Late-eluting compounds in human spot urine (reversed-phase LC-MS, positive mode)

Mid-stream morning spot urine from adult volunteers was snap-frozen immediately with no preservative and no freeze-thaw. It was profiled by untargeted reversed-phase LC-MS in positive mode, looking only at the late-eluting, more hydrophobic fraction. Few urinary compounds fall in this fraction.

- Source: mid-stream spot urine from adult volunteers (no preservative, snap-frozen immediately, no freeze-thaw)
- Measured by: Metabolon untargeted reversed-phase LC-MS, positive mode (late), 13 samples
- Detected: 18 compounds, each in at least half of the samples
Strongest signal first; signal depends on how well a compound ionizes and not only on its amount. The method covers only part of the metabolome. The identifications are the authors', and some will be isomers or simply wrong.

{"compound": "Fexofenadine", "detected in": "13/13"}
{"compound": "Cetirizine", "detected in": "13/13"}
{"compound": "CAR 8:0", "detected in": "13/13"}
{"compound": "Escitalopram", "detected in": "13/13"}
{"compound": "Diphenhydramine", "detected in": "13/13"}
{"compound": "Urobilin", "detected in": "13/13"}
{"compound": "CAR 12:1", "detected in": "13/13"}
{"compound": "Azithromycin", "detected in": "13/13"}
{"compound": "CAR 10:0", "detected in": "13/13"}
{"compound": "CAR 14:1 (tentative)", "detected in": "13/13"}
{"compound": "SM 34:1;O2", "detected in": "13/13"}
{"compound": "CAR 12:0", "detected in": "13/13"}
{"compound": "2-Aminooctanoic acid", "detected in": "13/13"}
{"compound": "alpha-Tocopherol", "detected in": "12/13"}
{"compound": "PE P-16:0/20:4 (tentative)", "detected in": "13/13"}
{"compound": "PC 16:0/18:2", "detected in": "13/13"}
{"compound": "PC 16:0/18:1", "detected in": "13/13"}
{"compound": "PC 18:0/18:2 (tentative)", "detected in": "11/13"}

The top of this short list is mostly medicines: fexofenadine, cetirizine, escitalopram, diphenhydramine and azithromycin. These come from the drugs individual volunteers were taking and are not general features of urine. The other entries are medium-chain acylcarnitines, urobilin, and traces of phosphatidylcholines, sphingomyelin and alpha-tocopherol.